## OXCT1 (Succinyl-CoA:3-ketoacid-coenzyme A transferase), Gallus gallus [Q5F3M8]

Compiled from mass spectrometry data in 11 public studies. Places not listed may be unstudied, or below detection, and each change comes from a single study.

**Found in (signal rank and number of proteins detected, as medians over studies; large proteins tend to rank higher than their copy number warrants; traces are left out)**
- bursa of Fabricius (Gallus gallus with Reticuloendotheliosis virus)  rank 91 of 5600 (1 study)
- brain  rank 300 of 6300 (1 study)
- chondrogenic micromass culture  rank 300 of 5900 (1 study)
- DT40 cells  rank 330 of 5100 (2 studies, 190 to 460)
- embryonic fibroblasts  rank 370 of 2300 (1 study)
- skeletal muscle  rank 250 of 1000 (1 study)
- midbrain  rank 2500 of 5800 (1 study)
- liver  rank 2900 of 5300 (1 study)

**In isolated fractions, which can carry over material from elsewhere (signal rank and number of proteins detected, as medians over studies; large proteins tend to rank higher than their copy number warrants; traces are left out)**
- pectoralis major muscle, sarcoplasmic reticulum  rank 270 of 1700 (1 study)

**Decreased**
- day 15 vs day 1 of chondrogenic culture — chondrogenic micromass cultures from chicken embryonic limb bud chondroprogenitor cells — 1.7x (n=3)
- day 6 vs day 1 of chondrogenic culture — chondrogenic micromass cultures from chicken embryonic limb bud chondroprogenitor cells — 1.9x (n=3)

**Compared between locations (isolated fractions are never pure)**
- migrasomes (trypsin) vs cell body — Gallus gallus embryo cells — 2x higher (n=2)